## Mus musculus Tmem222, Transmembrane protein 222

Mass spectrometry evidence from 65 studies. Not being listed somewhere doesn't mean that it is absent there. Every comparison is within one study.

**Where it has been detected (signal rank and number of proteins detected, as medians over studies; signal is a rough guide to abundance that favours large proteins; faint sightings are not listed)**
• liver-recruited macrophages; no. 1500 of 4600 (1 study)
• bone marrow inflammatory monocytes; no. 2700 of 6700 (1 study)
• cerebral cortex; no. 3100 of 7100 (4 studies, 2600 to 5600)
• hypothalamus; no. 2900 of 6300 (3 studies, 2700 to 3800)
• cortex; no. 3400 of 6700 (1 study)
• cortical neurons; no. 3700 of 7300 (2 studies, 3400 to 4000)
• hippocampus; no. 3500 of 6600 (7 studies, 2800 to 4800)
• brain; no. 3700 of 6900 (7 studies, 2800 to 5100)
• round spermatids; no. 3900 of 7000 (1 study)
• retina; no. 3900 of 6700 (4 studies, 3100 to 5200)
• cardiomyocytes; no. 3600 of 5500 (1 study)
• primary neurons; no. 4700 of 9200 (1 study)
• γδT17 cells; no. 3900 of 6100 (1 study)
• cerebellum; no. 4100 of 6500 (2 studies, 3900 to 4200)
• intestinal epithelial cells; no. 4300 of 7300 (1 study)
• pancreas; no. 4400 of 7400 (2 studies, 3200 to 5500)
• gonadal white adipocytes; no. 4500 of 7600 (1 study)
• lung fibroblasts; no. 4400 of 7100 (1 study)
• IMG microglial cells; no. 4600 of 7700 (2 studies, 4200 to 4900)
• cultured microglia; no. 4400 of 7000 (1 study)
• small intestine; no. 4400 of 6900 (1 study)
• microglia; no. 4700 of 7800 (2 studies, 3900 to 5600)
• striatum; no. 4400 of 6700 (2 studies, 3800 to 5100)
• testis; no. 5000 of 8500 (2 studies, 4800 to 5300)
• hematopoietic progenitor cells; no. 4500 of 6600 (1 study)
• spinal cord stem cell cultures; no. 4800 of 7700 (1 study)
• embryonic fibroblasts; no. 4700 of 7300 (4 studies, 2100 to 5400)
• kidney tubules; no. 4600 of 6600 (1 study)
• BV-2 cells; no. 5200 of 8100 (1 study)
• ovary; no. 5200 of 7900 (1 study)
• MIN6 cells; no. 5400 of 8300 (1 study)
• thoracic aorta; no. 5200 of 7900 (1 study)
• stomach; no. 5300 of 7700 (1 study)
• kidney glomerulus; no. 5900 of 8800 (1 study)

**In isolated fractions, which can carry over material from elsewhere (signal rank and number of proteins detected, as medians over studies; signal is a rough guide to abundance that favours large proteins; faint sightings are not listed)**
• brain microvessels, microvascular fragments; no. 2500 of 9100 (1 study)

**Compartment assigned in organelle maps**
• endoplasmic reticulum-golgi intermediate compartment and cis-golgi; cortical neurons

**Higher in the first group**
• brain of C57BL/6J mice | 4 weeks vs 1 week of age | 1.8× (n=9)
• mouse EPP2 pancreatic cancer cells with doxycycline-induced Cas9 | Elp3 knockout vs control, both DMSO | 1.8× (n=5)
• primary hepatocytes isolated from mouse liver, cultured | Lrrc58 siRNA B vs scramble siRNA | 1.3× (n=5)

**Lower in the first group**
• CD19+ B cells sorted from lymph nodes of adult C57BL/6 mice | LPS and IL-4 (24 h) vs naive | 1.6× (n=3)
• B cells purified from lymph nodes of adult C57BL/6 mice | anti-CD40 (40 h) vs naive | 3.3× (n=3)
• B cells purified from lymph nodes of adult C57BL/6 mice | anti-IgM + anti-CD40 (40 h) vs naive | quantified only in naive (n=3)
• CD8+ T cells from wild-type mice | CD3/CD28 stimulation for 48 h vs not stimulated, Foxk1 knockout | 2.1× (n=4)

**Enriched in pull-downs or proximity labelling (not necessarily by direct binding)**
• streptavidin pull-downs of biotinylated proteins from mouse cortical neurons | PSD95 turboID vs cytosolic turboID | 2× (n=2)